# HEL-176 Epididymis luminal protein 176 in Homo sapiens

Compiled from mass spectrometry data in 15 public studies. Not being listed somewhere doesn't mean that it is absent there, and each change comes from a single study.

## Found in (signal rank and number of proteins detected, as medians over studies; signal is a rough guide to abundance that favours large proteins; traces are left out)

- gingival fibroblasts (Homo sapiens with Human alphaherpesvirus 1)  #120 of 5200 (1 study)
- HMC3 cells  #660 of 8200 (1 study)
- EBC-1 cells  #1100 of 7100 (1 study)
- leukocytes  #540 of 880 (1 study)
- intervertebral disc (Homo sapiens with Mycobacterium tuberculosis)  #820 of 1400 (1 study)
- heart  #1200 of 2800 (1 study)
- intervertebral disc  #930 of 1400 (1 study)
- interventricular septum  #2200 of 5400 (1 study)
- organotypic epidermis  #2800 of 6700 (1 study)
- colorectal tumor  #2200 of 3300 (1 study)
- TIG-3 cells  #3400 of 6700 (1 study)
- breast  #3500 of 7300 (1 study)
- MCF7 cells  #4600 of 8600 (2 studies, 3500 to 5700)
- GAMG cells  #4400 of 7400 (1 study)
- RKO cells  #4500 of 7400 (1 study)
- U-87 MG cells  #4800 of 7400 (1 study)
- HEK293 cells  #5700 of 8200 (1 study)

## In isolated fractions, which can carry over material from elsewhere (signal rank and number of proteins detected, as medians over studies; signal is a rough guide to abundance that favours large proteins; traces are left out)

- A549 cells, early endosomes (Homo sapiens with Influenza A virus)  #1200 of 7400 (1 study)
- A549 cells, late endosomes (Homo sapiens with Influenza A virus)  #2200 of 7200 (1 study)

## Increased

- human induced pluripotent stem cells undergoing hepatogenic differentiation | day 12 of hepatogenic differentiation vs day 0 undifferentiated | 1.9× (n=4)

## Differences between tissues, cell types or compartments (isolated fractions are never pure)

- Homo sapiens A549 cells | late vs early endosomes, infected without amphotericin B | 2.4× lower (n=3)